**Bile acids in mouse cecal content before Clostridioides difficile challenge**

Targeted LC-MS/MS measured bile acids in cecal content from mice at day 0 that had not been challenged with C. difficile strain R20291 spores. Mice in this infection model are usually given antibiotics beforehand to make them susceptible. Cholic acid-derived bile acids such as taurocholic acid promote C. difficile spore germination, while gut bacteria deconjugate primary bile acids and convert them to secondary bile acids, some of which inhibit its growth. Mouse bile is rich in muricholic acids, which are rodent-specific, and is mostly taurine-conjugated.

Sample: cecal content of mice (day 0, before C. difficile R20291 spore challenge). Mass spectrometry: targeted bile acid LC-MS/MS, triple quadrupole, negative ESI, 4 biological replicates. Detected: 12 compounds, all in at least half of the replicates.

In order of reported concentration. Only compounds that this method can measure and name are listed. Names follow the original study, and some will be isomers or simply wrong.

Tauro-beta-muricholic acid; Tauro-alpha-muricholic acid; Taurocholic acid; Deoxycholic acid; Taurohyocholic acid: found in 3 of 4; Taurochenodeoxycholic acid; Tauroursodeoxycholic acid; alpha-Muricholic acid; Cholic acid; beta-Muricholic acid; Glycochenodeoxycholic acid; Hyocholic acid: found in 2 of 4.

Tauro-beta-muricholic acid is by far the most abundant bile acid, followed by tauro-alpha-muricholic and taurocholic acids, while unconjugated forms are minor. This conjugated, primary-dominated profile is typical when antibiotics have depleted the bacteria that deconjugate bile acids. Deoxycholic acid, a bacterial secondary bile acid, is still present at a low level.